NP_001139772.1 fascin in Sus scrofa

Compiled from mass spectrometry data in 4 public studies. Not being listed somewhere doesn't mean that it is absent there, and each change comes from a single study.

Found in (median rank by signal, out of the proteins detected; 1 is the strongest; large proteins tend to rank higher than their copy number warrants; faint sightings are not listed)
• muscle satellite cells  rank 270 of 2700 (1 study)
• skeletal muscle (thigh)  rank 240 of 1700 (1 study)
• skeletal muscle (upper arm)  rank 270 of 1600 (1 study)
• heart  rank 280 of 1700 (1 study)
• skeletal muscle  rank 290 of 1800 (2 studies, 280 to 300)
• maxillary alveolar bone  rank 240 of 430 (1 study)
• mandibular alveolar bone  rank 280 of 400 (1 study)
• triceps brachii muscle  rank 490 of 950 (1 study)
• biceps femoris muscle  rank 490 of 910 (1 study)

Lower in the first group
• satellite cells isolated from skeletal muscle of 3-day-old pigs and expanded in culture | differentiated vs proliferating, DMD | 1.9-fold (n=4)